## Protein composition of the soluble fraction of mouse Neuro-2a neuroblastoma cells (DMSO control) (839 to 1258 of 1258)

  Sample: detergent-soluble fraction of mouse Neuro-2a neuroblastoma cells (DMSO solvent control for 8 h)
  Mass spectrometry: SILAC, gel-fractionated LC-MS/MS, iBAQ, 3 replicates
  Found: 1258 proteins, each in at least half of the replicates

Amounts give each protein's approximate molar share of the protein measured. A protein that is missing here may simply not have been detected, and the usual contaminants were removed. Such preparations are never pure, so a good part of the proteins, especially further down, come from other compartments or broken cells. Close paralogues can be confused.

| gene | abundance (ppm) | known location |
| --- | --- | --- |
| Akr7a2 | 61 | mitochondrion and Golgi |
| Ap2a2 | 61 | cell membrane and membrane |
| Ykt6 | 61 | cytoplasm and cytosol |
| Eif4b | 60 |  |
| Dlst | 59 | mitochondrion and nucleus |
| Ndufs8 | 59 | mitochondrion |
| Tsnax | 59 | cytoplasm and perinuclear region |
| Pi4ka | 59 | cytoplasm and cell membrane |
| Uck2 | 59 |  |
| Srsf5 | 59 | nucleus |
| Clta | 58 | cytoplasmic vesicle membrane and membrane |
| Brox | 58 | nucleus |
| Fxr1 | 58 | cytoplasm and cytoplasmic ribonucleoprotein granule |
| Idh1 | 58 | cytoplasm and cytosol |
| Kdelr2 | 57 | endoplasmic reticulum and Golgi |
| Nsfl1c | 57 | nucleus and Golgi |
| Sdhb | 57 | mitochondrion |
| Septin9 | 57 | cytoplasm and cytoskeleton |
| Cab39 | 57 | cytoplasm |
| Ndufa7 | 57 | mitochondrion |
| Uchl5 | 57 | cytoplasm and nucleus |
| Dap3 | 57 | mitochondrion |
| P4ha2 | 57 | endoplasmic reticulum |
| Ndufb5 | 56 | mitochondrion |
| Brk1 | 56 | cytoplasm and cytoskeleton |
| Bdh1 | 55 | mitochondrion |
| Bcap31 | 55 | endoplasmic reticulum |
| Mrpl14 | 55 | mitochondrion |
| Aldh1l2 | 55 | mitochondrion |
| Mtco1 | 55 | mitochondrion |
| Spcs2 | 55 | endoplasmic reticulum |
| Vbp1 | 55 | cytoplasm and nucleus |
| Drg1 | 55 | nucleus and cytoplasm |
| Armc6 | 55 |  |
| Colgalt1 | 54 | endoplasmic reticulum |
| Sec11a | 54 | endoplasmic reticulum |
| Srp68 | 54 | cytoplasm and nucleus |
| Cdc37 | 54 | cytoplasm |
| Cnn3 | 54 |  |
| Slc25a11 | 54 | mitochondrion |
| Ubl4a | 54 | cytoplasm and cytosol |
| Vps25 | 53 | cytoplasm and endosome membrane |
| Psen1/Psen2 | 53 | endoplasmic reticulum and Golgi |
| Ewsr1 | 53 | nucleus and cytoplasm |
| Ttll12 | 53 | cytoplasm and midbody |
| Tpd52l2 | 52 |  |
| Polr2h | 52 | nucleus and nucleolus |
| Pir | 52 | nucleus and cytoplasm |
| Trnt1 | 51 | mitochondrion and cytoplasm |
| Syt2/Syt1 | 51 | cytoplasmic vesicle and secretory vesicle |
| Snrpb2 | 51 | nucleus |
| Akr1a1 | 51 | cytoplasm and cytosol |
| Hspa4l | 51 | cytoplasm and nucleus |
| Actn4 | 50 | nucleus and cytoplasm |
| Smc2 | 50 | nucleus and cytoplasm |
| Srrt | 50 | nucleus and nucleoplasm |
| Get4 | 49 | cytoplasm and cytosol |
| Dctn2 | 49 | cytoplasm and cytoskeleton |
| Picalm | 49 | cell membrane and membrane |
| Me1 | 49 | cytoplasm |
| Cend1 | 49 | membrane |
| Enpp3 | 48 | cell membrane and apical cell membrane |
| Slc25a1 | 48 | mitochondrion |
| Cdipt | 48 | endoplasmic reticulum and cell membrane |
| Hmbs | 48 | cytoplasm and cytosol |
| Mtx1 | 47 | mitochondrion |
| Arhgef2 | 47 | cytoplasm and cytoskeleton |
| Ndufa5 | 47 | mitochondrion |
| Psmb8 | 47 | cytoplasm and nucleus |
| Apoo | 47 | mitochondrion and endoplasmic reticulum |
| Eftud2 | 46 | nucleus |
| Sf3b1 | 46 | nucleus |
| Eif2s2 | 46 | cytoplasm and cytosol |
| Slc1a4 | 46 | membrane and melanosome |
| Nras/Kras/Hras | 46 | cell membrane and Golgi |
| Naxe | 46 | mitochondrion and secreted |
| H2az1/H2az2 | 46 | nucleus and chromosome |
| Ecpas | 46 | endoplasmic reticulum and endosome |
| Dhx15 | 45 | nucleus and nucleolus |
| Rab5a | 45 | cell membrane and early endosome membrane |
| Hacd3 | 45 | endoplasmic reticulum |
| Smarcal1 | 45 | nucleus |
| Api5 | 45 | nucleus and cytoplasm |
| Sec11c | 45 | endoplasmic reticulum |
| Gmfb/Gmfg | 44 |  |
| Ipo4 | 44 | cytoplasm and nucleus |
| Psap | 44 | secreted and lysosome |
| Matr3 | 43 | nucleus |
| Xpo5 | 42 | nucleus and cytoplasm |
| Ptgs1 | 42 | microsome membrane and endoplasmic reticulum |
| Spr | 41 | cytoplasm |
| Eif3j2/Eif3j1 | 41 | cytoplasm |
| Wdr1 | 41 | cytoplasm and cytoskeleton |
| Carhsp1 | 41 | cytoplasm and p-body |
| Sf3b4 | 41 | nucleus |
| Nup93 | 40 | nucleus and nuclear pore complex |
| Ermp1 | 40 | endoplasmic reticulum |
| Myh7b | 40 | membrane |
| Cope | 39 | cytoplasm and Golgi |
| Trim23 | 39 | cytoplasm and endomembrane system |
| Kpna6/Kpna1 | 38 | cytoplasm |
| Tubg1/Tubg2 | 38 | cytoplasm and cytoskeleton |
| Gcn1 | 38 | cytoplasm |
| Ppid | 37 | cytoplasm and nucleus |
| Dnajc7 | 37 | cytoplasm and nucleus |
| Lypla1 | 37 | cytoplasm and cell membrane |
| Mrpl41 | 37 | mitochondrion |
| Hadhb | 37 | mitochondrion and endoplasmic reticulum |
| Hnrnpc | 37 | nucleus |
| Farsb | 36 | cytoplasm |
| Atp2a2 | 36 | endoplasmic reticulum and sarcoplasmic reticulum membrane |
| Ndufs1 | 36 | mitochondrion |
| Smc4 | 36 | nucleus and cytoplasm |
| Jagn1 | 36 | endoplasmic reticulum |
| Nup160 | 36 | nucleus and nuclear pore complex |
| Ergic1 | 35 | endoplasmic reticulum and Golgi |
| Ipo11 | 35 | cytoplasm and nucleus |
| Idh3g | 35 | mitochondrion |
| Tmpo | 35 | nucleus and chromosome |
| Napa/Napb | 35 | cell membrane |
| Emc2 | 35 | endoplasmic reticulum |
| Parl | 35 | mitochondrion and nucleus |
| Naa50 | 35 | cytoplasm and nucleus |
| Rab21 | 35 | endoplasmic reticulum and Golgi |
| Osgep | 35 | cytoplasm and nucleus |
| Eif2b1 | 34 | cytoplasm and cytosol |
| Dpm1 | 34 | endoplasmic reticulum |
| Twf1 | 34 | cytoplasm and cytoskeleton |
| Dhx9 | 34 | nucleus and nucleoplasm |
| Drg2 | 33 | nucleus and cytoplasm |
| Morf4l2 | 33 | nucleus |
| Sf1 | 33 | nucleus |
| Atp6v1f | 33 | cytoplasmic vesicle and secretory vesicle |
| Copb2 | 33 | cytoplasm and cytosol |
| Ktn1 | 33 | endoplasmic reticulum |
| Tmed4 | 33 | endoplasmic reticulum |
| Tamm41 | 33 | mitochondrion |
| Gfus | 33 |  |
| Pnp | 32 | cytoplasm |
| Rtcb | 32 | nucleus and cytoplasm |
| Srprb | 32 | endoplasmic reticulum |
| Ide | 32 | cytoplasm and cytosol |
| Eef1e1 | 32 | cytoplasm and nucleus |
| Gclm | 32 |  |
| Cnot9 | 32 | nucleus and cytoplasm |
| Sec23a | 32 | cytoplasmic vesicle and copii-coated vesicle membrane |
| Abcb6 | 31 | cell membrane and mitochondrion |
| Ube4b | 31 | cytoplasm and nucleus |
| Scamp3 | 31 | membrane |
| Lrrc40 | 31 |  |
| Fer | 31 | cytoplasm and cytoskeleton |
| Dolpp1 | 30 | endoplasmic reticulum |
| Sms | 30 |  |
| Eci1 | 30 | mitochondrion |
| Hpcal1 | 30 | membrane |
| Xpot | 30 | nucleus and cytoplasm |
| Pigs | 30 | endoplasmic reticulum |
| Gmps | 30 | cytoplasm and cytosol |
| Hmgcs1 | 30 | cytoplasm |
| Sh3bgrl | 29 | cytoplasm and cytosol |
| Pura | 29 | nucleus |
| Adk | 29 | nucleus and cytoplasm |
| Cdk4 | 29 | cytoplasm and nucleus |
| Idi1 | 29 | peroxisome |
| Ugp2 | 28 | cytoplasm |
| Atp2b1 | 28 | cell membrane and basolateral cell membrane |
| Stx12 | 28 | endosome membrane and Golgi |
| Luc7l3 | 28 | nucleus |
| Skic8 | 27 | nucleus and cytoplasm |
| Sec31a | 27 | cytoplasm and cytoplasmic vesicle |
| Tm9sf4 | 27 | membrane and Golgi |
| Caprin1 | 27 | cytoplasm and cytoplasmic ribonucleoprotein granule |
| Ndufv2 | 27 | mitochondrion |
| Ppp1r7 | 27 | nucleus |
| Mospd2 | 27 | endoplasmic reticulum |
| Mad2l1 | 26 | nucleus and chromosome |
| Acyp1 | 26 |  |
| Emc1 | 26 | endoplasmic reticulum |
| Erap1 | 26 | endoplasmic reticulum |
| Acbd3 | 26 | Golgi and mitochondrion |
| Ckap5 | 26 | cytoplasm and cytoskeleton |
| Faf2 | 25 | cytoplasm and lipid droplet |
| Arl1 | 25 | Golgi and membrane |
| Pgm1 | 24 | cytoplasm |
| Cops4 | 24 | cytoplasm and nucleus |
| Cap1 | 24 | cell membrane |
| Nasp | 24 | cytoplasm and nucleus |
| Thop1 | 24 | cytoplasm |
| As3mt | 24 | cytoplasm and cytosol |
| Sbds | 24 | cytoplasm and nucleus |
| Plpbp | 24 |  |
| Flnb | 23 | cytoplasm and cell cortex |
| Gdap1l1 | 23 |  |
| Bag2 | 23 |  |
| Alkbh7 | 23 | mitochondrion |
| Scp2 | 23 | cytoplasm and peroxisome |
| Upf1 | 23 | cytoplasm and p-body |
| Ddah2 | 23 | cytoplasm and mitochondrion |
| Pmpca | 23 | mitochondrion |
| Slc39a7 | 23 | endoplasmic reticulum and Golgi |
| Sec63 | 23 | endoplasmic reticulum |
| Nnt | 22 | mitochondrion |
| Mt-Cyb | 22 | mitochondrion |
| Gpx4 | 22 | mitochondrion and cytoplasm |
| Sar1a | 22 | endoplasmic reticulum and Golgi |
| Rtn1 | 22 | endoplasmic reticulum and Golgi |
| Timm44 | 22 | mitochondrion |
| Lamp2 | 22 | lysosome and endosome membrane |
| Pdxp | 22 | cytoplasm and cytosol |
| Dctn1 | 21 | cytoplasm and cytoskeleton |
| Hpf1 | 21 | chromosome and nucleus |
| Mrps6 | 21 | mitochondrion |
| Rbm39 | 21 | nucleus |
| Maged1 | 21 | nucleus and cytoplasm |
| Decr1 | 21 | mitochondrion |
| Akap12 | 21 | cytoplasm and cytoskeleton |
| Prkag1/Prkag2 | 20 |  |
| Iars2 | 20 | mitochondrion |
| Tomm20 | 20 | mitochondrion |
| Lamc1 | 20 | secreted and extracellular space |
| Npepps | 20 | cytoplasm and cytosol |
| Fkbp8 | 20 | mitochondrion |
| Tnpo3 | 19 | nucleus and cytoplasm |
| Atxn2l | 19 | membrane and cytoplasm |
| Rbm25 | 19 | nucleus and cytoplasm |
| Ruvbl1 | 19 | nucleus and nucleoplasm |
| Heatr3 | 19 |  |
| Parp1 | 19 | chromosome and nucleus |
| Atp6v1h | 19 | cytoplasmic vesicle and clathrin-coated vesicle membrane |
| Atad1 | 18 | mitochondrion and peroxisome |
| Gfpt1 | 18 |  |
| Commd9 | 18 | nucleus and cytoplasmic vesicle |
| Cpsf6 | 18 | nucleus and nucleoplasm |
| Mtrex | 18 | nucleus and nucleoplasm |
| Ehd1 | 18 | recycling endosome membrane and early endosome membrane |
| Dync1i2 | 18 | cytoplasm and cytoskeleton |
| Dnajc11 | 18 | mitochondrion |
| Dctpp1 | 18 | cytoplasm and cytosol |
| Sart3 | 18 | nucleus and nucleoplasm |
| Gsn | 17 | cytoplasm and cytoskeleton |
| Hmgcl | 17 | mitochondrion and peroxisome |
| Rrbp1 | 17 | endoplasmic reticulum |
| Sae1 | 17 | nucleus |
| Slc2a1 | 17 | cell membrane and photoreceptor inner segment |
| L1cam | 17 | cell membrane and cell projection |
| Pfkl | 17 | cytoplasm |
| Mat2b | 17 |  |
| Pigk | 17 | endoplasmic reticulum |
| Lss | 17 | endoplasmic reticulum |
| Hibch | 17 | mitochondrion |
| Nsf | 16 | cytoplasm |
| Asl | 16 |  |
| Lig1 | 16 | nucleus |
| Slc7a1 | 16 | cell membrane |
| Nomo1 | 16 | endoplasmic reticulum |
| Slc25a24 | 16 | mitochondrion |
| Lta4h | 16 | cytoplasm |
| Smc1a | 16 | nucleus and chromosome |
| Arglu1 | 16 | nucleus and chromosome |
| Cpox | 16 | mitochondrion |
| Prpf8 | 16 | nucleus |
| Mtnd4 | 16 | mitochondrion |
| Ltn1 | 16 | cytoplasm and cytosol |
| Gnas | 15 | cell membrane and apical cell membrane |
| Ncapd2 | 15 | nucleus and cytoplasm |
| Rcn3 | 15 | endoplasmic reticulum |
| Mtnd5 | 15 | mitochondrion |
| Cops2 | 15 | cytoplasm and nucleus |
| Lman1 | 15 | endoplasmic reticulum and Golgi |
| Arcn1 | 15 | cytoplasm and Golgi |
| Dnajc15 | 15 | mitochondrion |
| Eno2 | 15 | cytoplasm and cell membrane |
| Cops7a | 15 | cytoplasm and nucleus |
| Septin5 | 14 | cytoplasm and cytoskeleton |
| Vamp4 | 14 | Golgi |
| Nxf1 | 14 | nucleus and nucleoplasm |
| Abcf1 | 14 | cytoplasm and nucleus |
| Lnpep | 13 | cell membrane and endomembrane system |
| Pc | 13 | mitochondrion |
| Comtd1 | 13 | membrane |
| Mvp | 13 | cytoplasm and nucleus |
| Dnm1l | 13 | cytoplasm and cytosol |
| Golph3/Golph3l | 13 | Golgi and mitochondrion |
| Stard9 | 13 | cytoplasm and cytoskeleton |
| Niban1 | 13 | cytoplasm and membrane |
| Csde1 | 13 | cytoplasm and stress granule |
| Rnpep | 13 | secreted |
| Mrps15 | 13 | mitochondrion |
| Ccdc47 | 12 | endoplasmic reticulum and rough endoplasmic reticulum membrane |
| Ezr | 12 | apical cell membrane and cell projection |
| Ube2c | 12 |  |
| Ina | 12 |  |
| Pgp | 12 |  |
| Abat | 12 | mitochondrion |
| Mrps5 | 12 | mitochondrion |
| Cnot1 | 12 | cytoplasm and p-body |
| Hk2 | 12 | mitochondrion and cytoplasm |
| Eif4g2 | 12 |  |
| Ptcd3 | 12 | mitochondrion |
| Sugt1 | 12 | cytoplasm and nucleus |
| Eif5 | 12 | cytoplasm |
| Csrp1 | 11 | nucleus |
| Mfsd10 | 11 | nucleus and cell membrane |
| Cyfip1/Cyfip2 | 11 | cytoplasm and perinuclear region |
| Cdk3/Cdk2 | 11 |  |
| Dnm2/Dnm1 | 11 | cytoplasm and cytoskeleton |
| Huwe1 | 11 | cytoplasm and nucleus |
| Ahsa2 | 11 |  |
| Pacsin2 | 11 | cytoplasm and cytoskeleton |
| Bag3 | 11 | nucleus and cytoplasm |
| Pds5b | 11 | nucleus |
| Nt5c | 11 | cytoplasm |
| Tomm40 | 10 | mitochondrion |
| Kntc1 | 10 | cytoplasm and nucleus |
| Ubr4 | 10 | cytoplasm and cytoskeleton |
| Slc38a2 | 9.9 | cell membrane |
| Srpra | 9.6 | endoplasmic reticulum |
| Comt | 9.6 | cytoplasm and cell membrane |
| Cluh | 9.6 | cytoplasm and cytoplasmic granule |
| Usp9x | 9.5 | cytoplasm and cytosol |
| Rc3h2/Rc3h1 | 9.3 | cytoplasm and p-body |
| Psme4 | 9.3 | cytoplasm and cytosol |
| Gdap1 | 9.2 | mitochondrion and cytoplasm |
| Samhd1 | 9.1 | nucleus and chromosome |
| Prpsap2 | 9 |  |
| Itsn2 | 8.9 | cytoplasm |
| Fcsk | 8.9 |  |
| Scfd1 | 8.6 | cytoplasm and endoplasmic reticulum |
| Tbcd | 8.6 | cell junction and tight junction |
| Cep170 | 8.4 | cytoplasm and cytoskeleton |
| Usp15 | 8.3 | cytoplasm and nucleus |
| Tmem126a | 8 | mitochondrion |
| Acaca | 7.9 | cytoplasm and cytosol |
| Hnrnpl | 7.9 | nucleus and nucleoplasm |
| Pds5a | 7.9 | nucleus |
| Fkbp9/Fkbp10 | 7.7 | endoplasmic reticulum |
| Dnajc2 | 7.7 | nucleus and cytoplasm |
| Mms19 | 7.6 | nucleus and cytoplasm |
| Cul4a | 7.6 |  |
| Snrnp200 | 7.6 | nucleus |
| Ctsz | 7.5 | lysosome |
| Ddi2 | 7.4 | cytoplasm and cytosol |
| Ddx18 | 7.2 | nucleus and nucleolus |
| Dnajb12 | 7 | endoplasmic reticulum and nucleus |
| Slc12a9 | 7 | cell membrane and lysosome |
| Sec61a2 | 6.6 | endoplasmic reticulum |
| Akap8 | 6.6 | nucleus and nucleolus |
| Stat3 | 6.4 | cytoplasm and nucleus |
| Cand2 | 6.4 | nucleus |
| Rrp12 | 6.3 | nucleus and nucleolus |
| Oga | 6.2 | cytoplasm and nucleus |
| Naa15 | 6.2 | cytoplasm and nucleus |
| Serpinb6 | 6 | cytoplasm |
| Disp2 | 5.7 | membrane |
| Uba2 | 5.5 | cytoplasm and nucleus |
| Fam210a | 5.5 | membrane and mitochondrion |
| Chd4 | 5.5 | nucleus and cytoplasm |
| Cdc42bpa | 5.4 | cytoplasm and cell projection |
| Prpf40a | 5.4 | nucleus |
| Mrps35 | 5.3 | mitochondrion |
| Unc45a | 5.2 | cytoplasm and perinuclear region |
| Usp7 | 5.2 | nucleus and cytoplasm |
| Vac14 | 5.2 | endosome membrane and microsome membrane |
| Sec23b | 5.1 | cytoplasmic vesicle and copii-coated vesicle membrane |
| Dnajb1 | 5.1 | cytoplasm and nucleus |
| Bag6 | 5 | cytoplasm and cytosol |
| Capn2 | 5 | cytoplasm and cell membrane |
| Clip1 | 5 | cytoplasm and cytoskeleton |
| Hmcn2 | 4.9 | secreted and extracellular space |
| Xrcc6 | 4.9 | nucleus and chromosome |
| Ap3b2 | 4.9 | cytoplasmic vesicle and clathrin-coated vesicle membrane |
| Sympk | 4.8 | cytoplasm and cytoskeleton |
| Gsr | 4.8 | mitochondrion and cytoplasm |
| Rnf213 | 4.7 | cytoplasm and cytosol |
| Tspo | 4.6 | mitochondrion and membrane |
| Smarcc1 | 4.5 | nucleus and cytoplasm |
| Naa25 | 4.3 | cytoplasm |
| Xrcc5 | 4.3 | nucleus and nucleolus |
| Ccar1 | 4.1 | cytoplasm and perinuclear region |
| Vps4b | 4 | late endosome membrane |
| Rbmxl1/Rcor2/Rbmx | 4 | nucleus |
| Gtpbp1 | 3.9 | cytoplasm |
| Atp6ap2 | 3.8 | endoplasmic reticulum and lysosome |
| Tln2 | 3.8 | cytoplasm and cell junction |
| Clptm1 | 3.7 | membrane |
| Glg1 | 3.4 | cell membrane and Golgi |
| Copg1 | 3.3 | cytoplasm and cytosol |
| Renbp | 3.3 |  |
| Map2k2 | 3.3 | cytoplasm and membrane |
| Top1 | 3.3 | nucleus and nucleolus |
| Cul5 | 3.2 | nucleus |
| Larp1 | 3.1 | cytoplasm and cytoplasmic granule |
| Macf1 | 2.9 | cytoplasm and cytoskeleton |
| Gap43 | 2.6 | cell membrane and cell projection |
| Nup210 | 2.5 | nucleus and nuclear pore complex |
| Ap1g1 | 2.5 | Golgi and cytoplasmic vesicle |
| Dnajc19 | 2.5 | mitochondrion |
| Ndc1 | 2.4 | nucleus and nuclear pore complex |
| Ccar2 | 2.4 | nucleus and cytoplasm |
| Nat10 | 2.3 | nucleus and nucleolus |
| Raver1 | 2.1 | nucleus and cytoplasm |
| Ppp6r3 | 2 | cytoplasm and nucleus |
| Vps51 | 2 | Golgi and recycling endosome |
| Cpsf2 | 2 | nucleus |
| Plaa | 2 | nucleus and cytoplasm |
| Elp1 | 1.9 | cytoplasm and nucleus |
| Ncapd3 | 1.8 | nucleus |
| Epb41l2 | 1.5 | cytoplasm and cytoskeleton |
| Eif2b2 | 1.5 | cytoplasm and cytosol |
| Xpo4 | 1.1 | cytoplasm and nucleus |
| Hypk | 1 | nucleus and cytoplasm |
| Dock7 | 0.81 | cell projection and axon |
| Nup188 | 0.73 | nucleus and nuclear pore complex |
| Asap1 | 0.62 | cytoplasm and membrane |
| Mia3 | 0.61 | endoplasmic reticulum |
| Smarca4/Smarca2 | 0.49 | nucleus |
| Ranbp2 | 0.36 | nucleus and nuclear pore complex |
| Dock4 | 0.29 | cell membrane and cytoplasm |
| Smc3 | 0.25 | nucleus and chromosome |
| Mycbp2 | 0.086 | nucleus and cell projection |